Targeted negative-mode metabolites in fasting plasma of dogs with idiopathic epilepsy before a dietary trial

Pet dogs with drug-resistant idiopathic epilepsy had blood drawn after an 8-hour fast, after at least three weeks on a standard adult maintenance diet. These samples were taken just before the dogs began a three-month diet enriched in medium chain triglycerides. Medium chain triglycerides are fats built from 6–12 carbon fatty acids that are absorbed and oxidised quickly and are thought to have anticonvulsant effects. Polar metabolites were extracted from heparin plasma and measured against a predefined list of compounds by liquid chromatography–mass spectrometry in negative ion mode.

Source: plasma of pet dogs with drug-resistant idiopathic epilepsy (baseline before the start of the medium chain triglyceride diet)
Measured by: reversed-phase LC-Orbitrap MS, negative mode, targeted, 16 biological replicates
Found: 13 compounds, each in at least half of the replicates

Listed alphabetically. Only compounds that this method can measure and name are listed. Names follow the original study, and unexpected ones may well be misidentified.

3-Hydroxyisovaleric acid
3-Phenyllactic acid
4-Guanidinobutanoic acid
Cholic acid
Citramalic acid
Gluconic acid
Glyceric acid
Hydroxyphenyllactic acid
Lactic acid
N-Acetylaspartic acid
N-Acetylglutamic acid
Pseudouridine
Threonic acid

The panel is mostly small organic acids, including lactic, glyceric, gluconic and threonic acid, along with the primary bile acid cholic acid and the modified nucleoside pseudouridine, which comes from RNA turnover.